== Yersinia pestis Superoxide dismutase (sodA) ==

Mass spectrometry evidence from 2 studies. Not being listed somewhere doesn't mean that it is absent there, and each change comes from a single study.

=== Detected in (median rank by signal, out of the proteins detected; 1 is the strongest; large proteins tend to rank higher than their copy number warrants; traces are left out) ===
  flea proventriculus (Yersinia pestis with Xenopsylla cheopis) — no. 120 of 1300 (1 study)
  cultured cells — no. 480 of 1600 (1 study)

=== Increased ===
  Yersinia pestis KIM10+ grown in LB broth at 37 °C to mid-exponential phase | hdfR deletion vs wild type, grown at 37 °C | 1.7x (n=5)